# ACTB (Actin, cytoplasmic 1), Gallus gallus [P60706]

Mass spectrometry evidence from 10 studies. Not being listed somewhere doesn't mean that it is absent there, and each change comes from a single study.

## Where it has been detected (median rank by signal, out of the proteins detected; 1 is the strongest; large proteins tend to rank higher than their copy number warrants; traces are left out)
- DF-1 cells  #1 of 2800 (1 study)
- midbrain  #2 of 5800 (1 study)
- embryonic fibroblasts  #2 of 2300 (1 study)
- liver  #7 of 5300 (1 study)
- brain  #16 of 6300 (1 study)
- DT40 cells  #360 of 4100 (1 study)
- breast muscle  #450 of 840 (2 studies, 43 to 860)
- upper beak epithelium  #620 of 1500 (1 study)
- egg tooth  #660 of 1400 (1 study)

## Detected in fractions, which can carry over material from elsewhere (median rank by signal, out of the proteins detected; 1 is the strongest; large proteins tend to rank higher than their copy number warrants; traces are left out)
- pectoralis major muscle, sarcoplasmic reticulum  #37 of 1700 (1 study)
- DT40 cells, chromatin  #1100 of 4200 (1 study)